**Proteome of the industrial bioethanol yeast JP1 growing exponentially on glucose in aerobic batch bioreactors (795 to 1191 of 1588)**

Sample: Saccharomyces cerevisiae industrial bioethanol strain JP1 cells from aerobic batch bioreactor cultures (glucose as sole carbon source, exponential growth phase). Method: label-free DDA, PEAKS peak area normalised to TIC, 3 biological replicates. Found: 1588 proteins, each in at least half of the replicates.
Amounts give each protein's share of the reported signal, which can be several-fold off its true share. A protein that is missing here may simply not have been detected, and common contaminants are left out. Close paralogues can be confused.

rank	gene_name	description	amount (ppm)	detected_in
795	PAT1	Deadenylation-dependent mRNA-decapping factor PAT1	36	3/3
796	NOG2	Nucleolar GTP-binding protein 2	36	3/3
797	MAP2	Methionine aminopeptidase 2	35	3/3
798	SRP72	Signal recognition particle subunit SRP72	35	3/3
799	MSC6	Meiotic sister-chromatid recombination protein 6, mitochondrial	35	3/3
800	NPT1	Nicotinate phosphoribosyltransferase	35	3/3
801	CHO1	CDP-diacylglycerol--serine O-phosphatidyltransferase	35	3/3
802	DPH5	Diphthine methyl ester synthase	35	3/3
803	TCB3	Tricalbin-3	35	3/3
804	RBG1	Ribosome-interacting GTPase 1	34	3/3
805	PRE9	Proteasome subunit alpha type-3	34	3/3
806	YGK1	5'-deoxynucleotidase YGK1	34	3/3
807	MTR4	ATP-dependent RNA helicase DOB1	34	3/3
808	HOG1	Mitogen-activated protein kinase HOG1	33	3/3
809	CDC12	Cell division control protein 12	33	3/3
810	MCA1	Metacaspase-1	33	3/3
811	MRPL1	Large ribosomal subunit protein uL1m	33	3/3
812	RPN12	26S proteasome regulatory subunit RPN12	33	3/3
813	INH1	F(1)-ATPase inhibitor IF(1), mitochondrial	33	3/3
814	PHO13	4-nitrophenylphosphatase	33	3/3
815	YBL028C	UPF0642 protein YBL028C	33	3/3
816	YJL133C-A	Uncharacterized protein YJL133C-A	33	3/3
817	BNA6	Nicotinate-nucleotide pyrophosphorylase [carboxylating]	32	3/3
818	BOI1	BEM1-interacting protein 1	32	2/3
819	PGA3	Plasma membrane-associated coenzyme Q6 reductase PGA3	32	3/3
820	MET8	Siroheme biosynthesis protein MET8	32	3/3
821	MRH1	Protein MRH1	32	2/3
822	GCN20	Protein GCN20	32	3/3
823	DST1	Transcription elongation factor S-II	32	3/3
824	PRE6	Proteasome subunit alpha type-4	32	3/3
825	GAL83	SNF1 protein kinase subunit beta-3	32	3/3
826	ASP1	L-asparaginase 1	32	3/3
827	LSG1	Large subunit GTPase 1	32	3/3
828	RPB10	DNA-directed RNA polymerases I, II, and III subunit RPABC5	32	3/3
829	TIM8	Mitochondrial import inner membrane translocase subunit TIM8	32	3/3
830	ERP1	Protein ERP1	32	3/3
831	RHO5	GTP-binding protein RHO5	31	3/3
832	EMG1	Ribosomal RNA small subunit methyltransferase NEP1	31	3/3
833	RPT6	26S proteasome regulatory subunit 8 homolog	31	3/3
834	GCN3	Translation initiation factor eIF2B subunit alpha	31	3/3
835	TPD3	Protein phosphatase PP2A regulatory subunit A	31	3/3
836	ODC1	Mitochondrial 2-oxodicarboxylate carrier 1	31	3/3
837	CYC8	General transcriptional corepressor CYC8	30	3/3
838	NOB1	20S-pre-rRNA D-site endonuclease NOB1	30	3/3
839	NIT3	Omega-amidase NIT3	30	3/3
840	MET1	Uroporphyrinogen-III C-methyltransferase	30	3/3
841	YPD1	Phosphorelay intermediate protein YPD1	30	3/3
842	GDA1	Guanosine-diphosphatase	30	3/3
843	UTP9	U3 small nucleolar RNA-associated protein 9	30	3/3
844	HRB1	Serine/arginine (SR)-type shuttling mRNA binding protein HRB1	30	3/3
845	RPT3	26S proteasome regulatory subunit 6B homolog	30	3/3
846	SPT6	Transcription elongation factor SPT6	30	3/3
847	AIM17	Probable oxidoreductase AIM17	30	3/3
848	VAC8	Vacuolar protein 8	30	3/3
849	SRP21	Signal recognition particle subunit SRP21	29	3/3
850	RPN11	Ubiquitin carboxyl-terminal hydrolase RPN11	29	3/3
851	RPN6	26S proteasome regulatory subunit RPN6	29	3/3
852	DUS3	tRNA-dihydrouridine(47) synthase [NAD(P)(+)]	29	3/3
853	SUR7	Protein SUR7	29	3/3
854	YGP1	Protein YGP1	29	3/3
855	SMI1	Cell wall assembly regulator SMI1	29	3/3
856	WBP1	Dolichyl-diphosphooligosaccharide--protein glycosyltransferase subunit WBP1	29	3/3
857	SSO2	Protein SSO2	29	3/3
858	MAS2	Mitochondrial-processing peptidase subunit alpha	29	3/3
859	ATP19	ATP synthase subunit K, mitochondrial	28	3/3
860	MRPL13	Large ribosomal subunit protein mL50	28	3/3
861	MRP13	Small ribosomal subunit protein mS27	28	3/3
862	TMA22	Translation machinery-associated protein 22	28	2/3
863	MRPS9	Small ribosomal subunit protein uS9m	28	3/3
864	DRS1	ATP-dependent RNA helicase DRS1	28	3/3
865	RPB5	DNA-directed RNA polymerases I, II, and III subunit RPABC1	28	3/3
866	RDI1	Rho GDP-dissociation inhibitor	28	3/3
867	GPP2	Glycerol-1-phosphate phosphohydrolase 2	28	3/3
868	MIA40	Mitochondrial intermembrane space import and assembly protein 40	28	3/3
869	RPA34	DNA-directed RNA polymerase I subunit RPA34	28	3/3
870	TSR1	Ribosome biogenesis protein TSR1	28	3/3
871	SER2	Phosphoserine phosphatase	28	3/3
872	RPC10	DNA-directed RNA polymerases I, II, and III subunit RPABC4	28	3/3
873	PRE2	Proteasome subunit beta type-5	27	3/3
874	MKT1	Post-transcriptional regulator MKT1	27	3/3
875	RMT2	Protein arginine N-methyltransferase 2	27	3/3
876	MRPL23	Large ribosomal subunit protein uL13m	27	3/3
877	NUC1	Mitochondrial nuclease	27	3/3
878	YIR035C	Uncharacterized oxidoreductase YIR035C	27	3/3
879	LCB1	Serine palmitoyltransferase 1	27	3/3
880	GAT1	Transcriptional regulatory protein GAT1	27	3/3
881	GIM5	Prefoldin subunit 5	27	3/3
882	NOP16	Nucleolar protein 16	27	3/3
883	AIM9	Altered inheritance of mitochondria protein 9, mitochondrial	27	3/3
884	PBP1	PAB1-binding protein 1	27	3/3
885	LSC2	Succinate--CoA ligase [ADP-forming] subunit beta, mitochondrial	27	3/3
886	SFH5	Phosphatidylinositol transfer protein SFH5	27	3/3
887	LHP1	La protein homolog	27	3/3
888	TMA46	Translation machinery-associated protein 46	27	3/3
889	ERG27	3-keto-steroid reductase ERG27	26	3/3
890	ELP3	Elongator complex protein 3	26	3/3
891	RSM28	Small ribosomal subunit protein mS46	26	3/3
892	MEU1	S-methyl-5'-thioadenosine phosphorylase	26	3/3
893	STE23	A-factor-processing enzyme	26	3/3
894	MET2	Homoserine O-acetyltransferase	26	3/3
895	NOP4	Nucleolar protein 4	26	3/3
896	PBP4	Protein PBP4	26	3/3
897	RRS1	Regulator of ribosome biosynthesis	26	3/3
898	FMP41	Oxaloacetate tautomerase FMP41, mitochondrial	26	3/3
899	UTP13	U3 small nucleolar RNA-associated protein 13	26	3/3
900	RNQ1	[PIN+] prion protein RNQ1	26	3/3
901	SEC18	Vesicular-fusion protein SEC18	26	3/3
902	AIP1	Actin-interacting protein 1	25	3/3
903	BFR2	Protein BFR2	25	3/3
904	DPH2	2-(3-amino-3-carboxypropyl)histidine synthase subunit 2	25	3/3
905	FAP7	Adenylate kinase isoenzyme 6 homolog FAP7	25	3/3
906	GCY1	Glycerol 2-dehydrogenase (NADP(+))	25	3/3
907	DBP5	ATP-dependent RNA helicase DBP5	25	3/3
908	GRX3	Monothiol glutaredoxin-3	25	2/3
909	QNS1	Glutamine-dependent NAD(+) synthetase	25	3/3
910	INO1	Inositol-3-phosphate synthase	25	3/3
911	RPL24A	Large ribosomal subunit protein eL24A	25	3/3
912	MAK5	ATP-dependent RNA helicase MAK5	25	3/3
913	PDR16	Phosphatidylinositol transfer protein PDR16	25	3/3
914	NHP6A	Non-histone chromosomal protein 6A	25	3/3
915	CSL4	Exosome complex component CSL4	25	3/3
916	RIM1	Single-stranded DNA-binding protein RIM1, mitochondrial	24	2/3
917	YME1	Mitochondrial inner membrane i-AAA protease supercomplex subunit YME1	24	3/3
918	MTC1	Maintenance of telomere capping protein 1	24	3/3
919	RPB8	DNA-directed RNA polymerases I, II, and III subunit RPABC3	24	3/3
920	HRK1	Serine/threonine-protein kinase HRK1	24	3/3
921	SYP1	Suppressor of yeast profilin deletion	24	3/3
922	YJL055W	LOG family protein YJL055W	24	3/3
923	TOM22	Mitochondrial import receptor subunit TOM22	24	3/3
924	SRM1	Guanine nucleotide exchange factor SRM1	24	3/3
925	BMH1	Protein BMH1	24	3/3
926	PFY1	Profilin	24	3/3
927	GRX5	Monothiol glutaredoxin-5, mitochondrial	24	3/3
928	HAM1	Inosine triphosphate pyrophosphatase	24	3/3
929	PRE7	Proteasome subunit beta type-6	24	3/3
930	YPR1	Aldehyde reductase YPR1	23	3/3
931	HMO1	High mobility group protein 1	23	3/3
932	FRD1	Fumarate reductase 1	23	3/3
933	MRI1	Methylthioribose-1-phosphate isomerase	23	3/3
934	YPR127W	Putative pyridoxal reductase	23	3/3
935	RPT4	26S proteasome subunit RPT4	23	3/3
936	MLP1	Protein MLP1	23	2/3
937	RSA4	Ribosome assembly protein 4	23	3/3
938	TIM50	Mitochondrial import inner membrane translocase subunit TIM50	23	3/3
939	RPB4	DNA-directed RNA polymerase II subunit RPB4	22	3/3
940	TUM1	Thiosulfate sulfurtransferase TUM1	22	3/3
941	TMA7	Translation machinery-associated protein 7	22	3/3
942	ARF1	ADP-ribosylation factor 1	22	3/3
943	RPC82	DNA-directed RNA polymerase III subunit RPC3	22	3/3
944	MRPL6	Large ribosomal subunit protein uL6m	22	3/3
945	YVH1	Tyrosine-protein phosphatase YVH1	22	3/3
946	MYO2	Myosin-2	22	3/3
947	MSC1	Meiotic sister chromatid recombination protein 1	22	3/3
948	YLH47	LETM1 domain-containing protein YLH47, mitochondrial	22	3/3
949	RPN3	26S proteasome regulatory subunit RPN3	22	2/3
950	KGD2	Dihydrolipoyllysine-residue succinyltransferase component of 2-oxoglutarate dehydrogenase complex, mitochondrial	22	3/3
951	SEC28	Coatomer subunit epsilon	22	3/3
952	EFM5	Protein-lysine N-methyltransferase EFM5	21	3/3
953	SNF7	Vacuolar-sorting protein SNF7	21	3/3
954	URA6	Uridylate kinase	21	3/3
955	PGM1	Phosphoglucomutase 1	21	3/3
956	CAJ1	Protein CAJ1	21	2/3
957	RVS161	Reduced viability upon starvation protein 161	21	3/3
958	UTP10	U3 small nucleolar RNA-associated protein 10	21	3/3
959	HSP78	Heat shock protein 78, mitochondrial	21	3/3
960	ENT3	Epsin-3	20	3/3
961	NDE2	External NADH-ubiquinone oxidoreductase 2, mitochondrial	20	3/3
962	CMD1	Calmodulin	20	3/3
963	MRP1	Small ribosomal subunit protein mS43	20	3/3
964	PHO86	Inorganic phosphate transporter PHO86	20	3/3
965	NOP13	Nucleolar protein 13	20	3/3
966	REB1	DNA-binding protein REB1	20	3/3
967	STE24	CAAX prenyl protease 1	20	3/3
968	EDE1	EH domain-containing and endocytosis protein 1	20	3/3
969	BBC1	Myosin tail region-interacting protein MTI1	20	3/3
970	RPB11	DNA-directed RNA polymerase II subunit RPB11	20	3/3
971	RIB4	6,7-dimethyl-8-ribityllumazine synthase	20	3/3
972	HGH1	Protein HGH1	20	3/3
973	UTP20	U3 small nucleolar RNA-associated protein 20	20	3/3
974	CKI1	Choline kinase	20	3/3
975	TRM2	tRNA (uracil(54)-C(5))-methyltransferase	19	2/3
976	RFA1	Replication factor A protein 1	19	3/3
977	PHO91	Low-affinity phosphate transporter PHO91	19	3/3
978	RDL2	Thiosulfate sulfurtransferase RDL2, mitochondrial	19	3/3
979	TWF1	Twinfilin-1	19	2/3
980	RPN8	26S proteasome regulatory subunit RPN8	19	3/3
981	AMD1	AMP deaminase	19	3/3
982	TSL1	Trehalose synthase complex regulatory subunit TSL1	19	3/3
983	RRP1	Ribosomal RNA-processing protein 1	19	2/3
984	CDC37	Hsp90 co-chaperone Cdc37	19	3/3
985	DBP7	ATP-dependent RNA helicase DBP7	19	3/3
986	DIS3	Exosome complex exonuclease DIS3	19	3/3
987	OM14	Mitochondrial outer membrane protein OM14	19	3/3
988	REH1	Cytoplasmic 60S subunit biogenesis factor REH1	19	3/3
989	URB1	Nucleolar pre-ribosomal-associated protein 1	19	3/3
990	UTP18	U3 small nucleolar RNA-associated protein 18	19	3/3
991	GAS5	1,3-beta-glucanosyltransferase GAS5	18	3/3
992	MMS2	Ubiquitin-conjugating enzyme variant MMS2	18	2/3
993	NCE102	Non-classical export protein 2	18	3/3
994	LCB2	Serine palmitoyltransferase 2	18	3/3
995	MNN2	Alpha-1,2-mannosyltransferase MNN2	18	3/3
996	NUM1	Nuclear migration protein NUM1	18	3/3
997	CKB1	Casein kinase II subunit beta	18	3/3
998	YKR018C	IML2-like protein YKR018C	18	3/3
999	TAF14	Transcription initiation factor TFIID subunit 14	18	3/3
1000	STF2	ATPase-stabilizing factor 15 kDa protein	18	3/3
1001	FSH1	Family of serine hydrolases 1	18	3/3
1002	SEC7	ADP-ribosylation factor guanine nucleotide-exchange factor SEC7	18	3/3
1003	NOC3	Nucleolar complex-associated protein 3	18	3/3
1004	ARL1	ADP-ribosylation factor-like protein 1	18	3/3
1005	NTH1	Cytosolic neutral trehalase	17	3/3
1006	AIM41	Altered inheritance of mitochondria protein 41, mitochondrial	17	3/3
1007	DBP8	ATP-dependent RNA helicase DBP8	17	2/3
1008	YMC2	Carrier protein YMC2, mitochondrial	17	3/3
1009	HEM3	Porphobilinogen deaminase	17	3/3
1010	MAS1	Mitochondrial-processing peptidase subunit beta	17	3/3
1011	MRPL35	Large ribosomal subunit protein mL38	17	3/3
1012	ATP11	Protein ATP11, mitochondrial	17	3/3
1013	UTP6	U3 small nucleolar RNA-associated protein 6	17	3/3
1014	RCL1	rRNA processing protein RCL1	17	3/3
1015	CDC39	General negative regulator of transcription subunit 1	17	3/3
1016	IMG1	Large ribosomal subunit protein bL19m	17	3/3
1017	YCK2	Casein kinase I homolog 2	17	3/3
1018	SNF1	Carbon catabolite-derepressing protein kinase	17	3/3
1019	LSM4	LSM complex subunit LSM4	17	3/3
1020	TRM82	tRNA (guanine-N(7)-)-methyltransferase non-catalytic subunit TRM82	16	3/3
1021	GCD10	tRNA (adenine(58)-N(1))-methyltransferase non-catalytic subunit TRM6	16	3/3
1022	TRM8	tRNA (guanine-N(7)-)-methyltransferase	16	3/3
1023	SEC17	Alpha-soluble NSF attachment protein	16	3/3
1024	ROK1	ATP-dependent RNA helicase ROK1	16	3/3
1025	PTC2	Protein phosphatase 2C homolog 2	16	3/3
1026	LSB5	LAS seventeen-binding protein 5	16	3/3
1027	ELO3	Fatty acid elongase 3	16	3/3
1028	CKA2	Casein kinase II subunit alpha'	16	3/3
1029	RLP24	Ribosome biogenesis protein RLP24	16	2/3
1030	RSP5	E3 ubiquitin-protein ligase RSP5	16	3/3
1031	PTC3	Protein phosphatase 2C homolog 3	16	3/3
1032	GBP2	Serine/arginine (SR)-type shuttling mRNA binding protein GBP2	16	3/3
1033	CLC1	Clathrin light chain	16	3/3
1034	PNO1	Pre-rRNA-processing protein PNO1	16	3/3
1035	MXR1	Peptide methionine sulfoxide reductase	16	3/3
1036	RET3	Coatomer subunit zeta	16	3/3
1037	MRPL4	Large ribosomal subunit protein uL29m	16	3/3
1038	RRP6	Exosome complex exonuclease RRP6	16	3/3
1039	SEC63	Protein translocation protein SEC63	16	3/3
1040	GSF2	Glucose-signaling factor 2	16	3/3
1041	PDR5	Pleiotropic ABC efflux transporter of multiple drugs	16	3/3
1042	TRM3	tRNA (guanosine(18)-2'-O)-methyltransferase	16	3/3
1043	SFT2	Protein transport protein SFT2	16	3/3
1044	CKB2	Casein kinase II subunit beta'	16	2/3
1045	SSP120	Protein SSP120	15	3/3
1046	PWP2	Periodic tryptophan protein 2	15	3/3
1047	QRI1	UDP-N-acetylglucosamine pyrophosphorylase	15	3/3
1048	SGN1	RNA-binding protein SGN1	15	3/3
1049	MRPL19	Large ribosomal subunit protein uL11m	15	3/3
1050	UGA1	4-aminobutyrate aminotransferase	15	3/3
1051	CPT1	Cholinephosphotransferase 1	15	3/3
1052	SRP14	Signal recognition particle subunit SRP14	15	3/3
1053	ERG26	Sterol-4-alpha-carboxylate 3-dehydrogenase ERG26, decarboxylating	15	3/3
1054	YCF1	Metal resistance protein YCF1	15	3/3
1055	CAB1	Pantothenate kinase CAB1	15	3/3
1056	DHH1	ATP-dependent RNA helicase DHH1	15	2/3
1057	YAR1	Ankyrin repeat-containing protein YAR1	15	3/3
1058	PEX11	Peroxisomal membrane protein PMP27	15	2/3
1059	PRC1	Carboxypeptidase Y	15	3/3
1060	LSM5	LSM complex subunit LSM5	15	2/3
1061	NNT1	Protein N-terminal and lysine N-methyltransferase EFM7	15	3/3
1062	RET1	DNA-directed RNA polymerase III subunit RPC2	15	3/3
1063	IFA38	Very-long-chain 3-oxoacyl-CoA reductase	15	3/3
1064	RTG2	Retrograde regulation protein 2	15	3/3
1065	DID2	Vacuolar protein-sorting-associated protein 46	15	3/3
1066	HXT2	High-affinity glucose transporter HXT2	15	2/3
1067	SRP68	Signal recognition particle subunit SRP68	15	3/3
1068	CIR2	Probable electron transfer flavoprotein-ubiquinone oxidoreductase, mitochondrial	14	3/3
1069	SCJ1	DnaJ-related protein SCJ1	14	2/3
1070	FCY1	Cytosine deaminase	14	3/3
1071	MNN10	Probable alpha-1,6-mannosyltransferase MNN10	14	2/3
1072	POS5	NADH kinase POS5, mitochondrial	14	3/3
1073	FPR2	Peptidyl-prolyl cis-trans isomerase FPR2	14	3/3
1074	SIA1	Protein SIA1	14	2/3
1075	RSC8	Chromatin structure-remodeling complex protein RSC8	14	3/3
1076	UTP25	U3 small nucleolar RNA-associated protein 25	14	3/3
1077	CDC11	Cell division control protein 11	14	3/3
1078	SCD6	Protein SCD6	14	3/3
1079	ARC19	Actin-related protein 2/3 complex subunit 4	14	3/3
1080	MRPL10	Large ribosomal subunit protein uL15m	14	3/3
1081	NET1	Nucleolar protein NET1	14	3/3
1082	YIL168W	Putative truncated L-serine dehydratase YIL168W	14	3/3
1083	NAM9	Small ribosomal subunit protein uS4m	14	3/3
1084	RSM24	Small ribosomal subunit protein mS35	14	3/3
1085	MSC7	Putative aldehyde dehydrogenase-like protein YHR039C	14	3/3
1086	GLC3	1,4-alpha-glucan-branching enzyme	14	3/3
1087	PLB1	Lysophospholipase 1	13	3/3
1088	MRPS35	Small ribosomal subunit protein mS45	13	3/3
1089	YJL213W	Uncharacterized protein YJL213W	13	3/3
1090	NOP6	Nucleolar protein 6	13	3/3
1091	LCL2	Long chronological lifespan protein 2	13	3/3
1092	ELF1	Transcription elongation factor 1	13	3/3
1093	BNA4	Kynurenine 3-monooxygenase	13	3/3
1094	RGI1	Respiratory growth induced protein 1	13	3/3
1095	RBG2	Ribosome-interacting GTPase 2	13	3/3
1096	SDA1	Protein SDA1	13	3/3
1097	TSR4	20S rRNA accumulation protein 4	13	3/3
1098	RRP45	Exosome complex component RRP45	13	3/3
1099	EBP2	rRNA-processing protein EBP2	13	3/3
1100	MRPL7	Large ribosomal subunit protein uL5m	13	3/3
1101	NDC1	Nucleoporin NDC1	13	3/3
1102	PUP2	Proteasome subunit alpha type-5	13	3/3
1103	LSB3	LAS seventeen-binding protein 3	13	3/3
1104	FMP10	Uncharacterized mitochondrial membrane protein FMP10	13	3/3
1105	GCD14	tRNA (adenine(58)-N(1))-methyltransferase catalytic subunit TRM61	13	2/3
1106	SPC3	Signal peptidase complex subunit 3	13	3/3
1107	UBP1	Ubiquitin carboxyl-terminal hydrolase 1	13	3/3
1108	CDC42	Cell division control protein 42	13	2/3
1109	MNN5	Alpha-1,2-mannosyltransferase MNN5	13	3/3
1110	PRE4	Proteasome subunit beta type-7	12	3/3
1111	PTM1	Membrane protein PTM1	12	3/3
1112	TRM5	tRNA (guanine(37)-N(1))-methyltransferase	12	3/3
1113	CMS1	Protein CMS1	12	3/3
1114	RRP15	Ribosomal RNA-processing protein 15	12	2/3
1115	RPD3	Histone deacetylase RPD3	12	3/3
1116	OPI1	Transcriptional repressor OPI1	12	3/3
1117	PAN1	Actin cytoskeleton-regulatory complex protein PAN1	12	2/3
1118	GCD1	Translation initiation factor eIF2B subunit gamma	12	3/3
1119	CDC73	Cell division control protein 73	12	3/3
1120	LCB4	Sphingoid long chain base kinase 4	12	2/3
1121	SIT4	Serine/threonine-protein phosphatase PP1-1	12	3/3
1122	MOT2	General negative regulator of transcription subunit 4	12	3/3
1123	NUP57	Nucleoporin NUP57	12	2/3
1124	FES1	Hsp70 nucleotide exchange factor FES1	12	3/3
1125	RFC4	Replication factor C subunit 4	12	3/3
1126	MRP4	Small ribosomal subunit protein uS2m	12	3/3
1127	GOR1	Glyoxylate reductase 1	12	2/3
1128	NMA111	Pro-apoptotic serine protease NMA111	12	3/3
1129	CCS1	Superoxide dismutase 1 copper chaperone	12	3/3
1130	MGM101	Mitochondrial genome maintenance protein MGM101	12	3/3
1131	MRPS8	Small ribosomal subunit protein uS8m	12	3/3
1132	KRI1	Protein KRI1	12	3/3
1133	NIC96	Nucleoporin NIC96	11	2/3
1134	PLP2	Phosducin-like protein 2	11	3/3
1135	CDC34	Ubiquitin-conjugating enzyme E2-34 kDa	11	3/3
1136	SYO1	Synchronized import protein 1	11	3/3
1137	FRA1	Putative Xaa-Pro aminopeptidase FRA1	11	3/3
1138	STT3	Dolichyl-diphosphooligosaccharide--protein glycosyltransferase subunit STT3	11	3/3
1139	TED1	Protein TED1	11	3/3
1140	IPI3	Pre-rRNA-processing protein IPI3	11	3/3
1141	BCH1	Protein BCH1	11	3/3
1142	DPH1	2-(3-amino-3-carboxypropyl)histidine synthase subunit 1	11	3/3
1143	TAF12	SAGA complex/transcription factor TFIID complex subunit TAF12	11	3/3
1144	SDS23	Protein SDS23	11	3/3
1145	YML079W	Uncharacterized protein YML079W	11	3/3
1146	MRPS16	Small ribosomal subunit protein bS16m	11	3/3
1147	DFG5	Mannan endo-1,6-alpha-mannosidase DFG5	11	3/3
1148	TAF5	SAGA complex/transcription factor TFIID complex subunit TAF5	11	2/3
1149	WWM1	WW domain-containing protein WWM1	11	3/3
1150	YNR071C	Uncharacterized isomerase YNR071C	11	3/3
1151	AIM2	Protein AIM2	11	2/3
1152	VAR1	Small ribosomal subunit protein uS3m	11	3/3
1153	UBC4	Ubiquitin-conjugating enzyme E2 4	11	3/3
1154	SPN1	Transcription factor SPN1	11	3/3
1155	YIM1	Protein YIM1	11	3/3
1156	SCW4	Probable family 17 glucosidase SCW4	10	3/3
1157	RPL7A	Large ribosomal subunit protein uL30A	10	3/3
1158	MRPS12	Small ribosomal subunit protein uS12m	10	3/3
1159	MRPL33	Large ribosomal subunit protein uL30m	10	3/3
1160	PXP2	Peroxisomal protein 2	10	3/3
1161	ADI1	Acireductone dioxygenase	10	2/3
1162	DIC1	Mitochondrial dicarboxylate transporter	10	3/3
1163	WHI2	Growth regulation protein	10	3/3
1164	HOC1	Putative glycosyltransferase HOC1	10	3/3
1165	HEK2	Heterogeneous nuclear rnp K-like protein 2	10	3/3
1166	ZTA1	Probable quinone oxidoreductase	10	3/3
1167	ADD66	Proteasome assembly chaperone 2	9.9	3/3
1168	HRR25	Casein kinase I homolog HRR25	9.9	3/3
1169	POM152	Nucleoporin POM152	9.9	3/3
1170	NSA1	Ribosome biogenesis protein NSA1	9.9	3/3
1171	TRM7	tRNA (cytidine(32)/guanosine(34)-2'-O)-methyltransferase	9.8	3/3
1172	POP2	Poly(A) ribonuclease POP2	9.8	3/3
1173	RPF1	Ribosome production factor 1	9.7	3/3
1174	ERG25	C-4 methylsterol oxidase ERG25	9.7	3/3
1175	HCH1	Hsp90 co-chaperone HCH1	9.7	3/3
1176	UTP11	U3 small nucleolar RNA-associated protein 11	9.6	3/3
1177	SHS1	Seventh homolog of septin 1	9.6	3/3
1178	HEM15	Ferrochelatase, mitochondrial	9.5	3/3
1179	ERP2	Protein ERP2	9.4	2/3
1180	ARC18	Actin-related protein 2/3 complex subunit 3	9.4	2/3
1181	SFB3	SED5-binding protein 3	9.4	3/3
1182	UBP3	Ubiquitin carboxyl-terminal hydrolase 3	9.4	3/3
1183	ABP140	tRNA(Thr) (cytosine(32)-N(3))-methyltransferase	9.4	3/3
1184	YPK1	Serine/threonine-protein kinase YPK1	9.4	3/3
1185	CUB1	Cu(2+) suppressing and bleomycin sensitive protein 1	9.4	3/3
1186	TCB2	Tricalbin-2	9.4	3/3
1187	CDC55	Protein phosphatase PP2A regulatory subunit B	9.3	3/3
1188	VTC4	Vacuolar transporter chaperone complex subunit 4	9.3	3/3
1189	MDN1	Midasin	9.3	3/3
1190	KRR1	KRR1 small subunit processome component	9.2	2/3
1191	HPM1	Histidine protein methyltransferase 1	9.2	3/3